NUMB (Protein numb homolog), Macaca fascicularis

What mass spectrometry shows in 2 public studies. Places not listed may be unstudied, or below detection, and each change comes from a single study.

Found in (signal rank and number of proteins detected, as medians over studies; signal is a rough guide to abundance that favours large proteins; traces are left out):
• cerebral cortex	no. 2100 of 5300 (1 study)
• spinal cord	no. 2900 of 5200 (1 study)

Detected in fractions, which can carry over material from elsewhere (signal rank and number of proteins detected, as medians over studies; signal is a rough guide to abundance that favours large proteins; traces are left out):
• cerebral cortex, synaptosomes	no. 1100 of 7900 (1 study)